Rattus norvegicus Q4G008 – Uncharacterized protein KIAA0930 homolog

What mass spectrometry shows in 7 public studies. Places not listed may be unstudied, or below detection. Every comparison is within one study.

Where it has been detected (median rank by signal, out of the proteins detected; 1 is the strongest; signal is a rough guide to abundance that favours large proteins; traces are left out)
- glomerulus	no. 1600 of 6200 (1 study)
- kidney tubules	no. 1900 of 5900 (1 study)
- oligodendrocyte precursor cells	no. 2100 of 3400 (1 study)
- INS-1 832/13 cells	no. 2000 of 3200 (1 study)
- NR8383 cells	no. 2900 of 6000 (1 study)
- lateral septum	no. 2500 of 3800 (1 study)

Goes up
- 1 day of differentiation vs undifferentiated myoblasts, in membrane-enriched fraction of rat L6 myoblast cell line differentiated into myotubes: 1.3x (n=3)
- 3 days of differentiation vs undifferentiated myoblasts, in membrane-enriched fraction of rat L6 myoblast cell line differentiated into myotubes: 1.4x (n=3)
- 7-day myotubes vs undifferentiated myoblasts, in membrane-enriched fraction of rat L6 myoblast cell line differentiated into myotubes: 1.3x (n=3)

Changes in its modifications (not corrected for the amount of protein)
- T293 phosphorylation (Q4G008): hyperosmotic stress vs untreated, in differentiated rat L6 myotubes: 1.8x lower (n=3)